== Svbp, Small vasohibin-binding protein in Mus musculus ==

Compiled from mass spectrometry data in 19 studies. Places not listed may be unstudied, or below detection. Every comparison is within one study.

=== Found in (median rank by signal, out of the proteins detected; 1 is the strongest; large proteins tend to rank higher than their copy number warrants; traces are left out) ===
- embryonic cerebral cortex; #2300 of 6200 (2 studies, 1900 to 2600)
- cardiac outflow tract; #3000 of 6200 (1 study)
- NIH-3T3 cells; #3300 of 5700 (1 study)
- spinal cord stem cell cultures; #3800 of 7700 (1 study)
- microglia; #3800 of 7000 (1 study)
- cortical neurons; #3700 of 6000 (1 study)
- neuroblastoma tumor; #4400 of 8200 (2 studies, 4000 to 4700)
- somites; #4600 of 7500 (1 study)
- cultured microglia; #4500 of 7000 (1 study)
- CD4+ T cells; #4700 of 7400 (3 studies, 3400 to 4800)
- anterior presomitic mesoderm; #4800 of 7500 (1 study)
- ovary; #4900 of 7900 (1 study)
- posterior presomitic mesoderm; #4900 of 7400 (1 study)
- embryonic fibroblasts; #5600 of 8900 (2 studies)

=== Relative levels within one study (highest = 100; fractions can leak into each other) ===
- microglia 100, cultured microglia 74, BV-2 cells 14

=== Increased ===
- splenic follicular B cells from mice, sorted and activated in culture with anti-IgM and IL-4 for 24 h; Myc knockout vs control: 3x (n=3)
- B cells purified from lymph nodes of adult C57BL/6 mice; anti-CD40 + IL-4 (40 h) vs naive: 1.5x (n=3)

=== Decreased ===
- primary B cells from mouse lymph nodes; activated vs naive: 2.4x (n=3)
- B cells purified from lymph nodes of adult C57BL/6 mice; anti-IgM (40 h) vs naive: 3.4x (n=3)
- B cells purified from lymph nodes of adult C57BL/6 mice; anti-IgM + anti-CD40 (40 h) vs naive: 4.9x (n=3)
- brain of C57BL/6J mice; 4 weeks vs 1 week of age: 4.4x (n=9)
- primary CD4+ T cells from mice transduced with an empty vector; CD3/CD28 activation for 24 h vs non-stimulated, empty vector: 1.7x (n=4)
- primary CD4+ T cells from mice transduced with an empty vector; CD3/CD28 activation for 48 h vs non-stimulated, empty vector: 1.8x (n=4)
- spleen of C57BL/6J mice; 4 weeks vs 1 week of age: 1.8x (n=10)

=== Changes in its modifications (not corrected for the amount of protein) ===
- Y40 phosphotyrosine (Q99LQ4): mouse NMuMG mammary epithelial cells stably expressing the indicated construct; Fgfr2 lacking exon 18 vs full-length Fgfr2: 1.6x higher (n=3)